Sus scrofa Polybromo 1 (PBRM1) [A0A287B3H8]

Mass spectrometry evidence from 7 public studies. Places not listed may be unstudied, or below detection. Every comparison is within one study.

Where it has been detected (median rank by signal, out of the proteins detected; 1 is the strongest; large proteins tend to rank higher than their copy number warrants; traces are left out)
granulosa cells  #240 of 3100 (1 study)
pancreatic ductal organoids  #2300 of 8300 (1 study)
cecum  #1800 of 3500 (1 study)
duodenum  #1900 of 3500 (1 study)
proximal colon  #2400 of 3500 (1 study)
pancreas  #3400 of 6500 (2 studies, 3300 to 3400)
lung  #3400 of 6100 (1 study)
anterior pituitary cells  #4200 of 6400 (1 study)